Danio rerio Rho guanine nucleotide exchange factor (GEF) 7b (arhgef7b)

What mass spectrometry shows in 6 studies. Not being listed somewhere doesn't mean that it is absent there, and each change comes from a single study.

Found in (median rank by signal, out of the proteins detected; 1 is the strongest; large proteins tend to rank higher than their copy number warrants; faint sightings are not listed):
  PAC2 cells; #2500 of 6400 (1 study)
  larval trunk; #2600 of 5700 (1 study)
  liver; #2900 of 5200 (1 study)
  embryo; #4000 of 7700 (1 study)
  ventricle; #3200 of 5000 (1 study)
  atrium; #3700 of 5300 (1 study)

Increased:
  bbs1 knockout vs wild type, in whole eyes of adult zebrafish: quantified only in bbs1 knockout (n=4)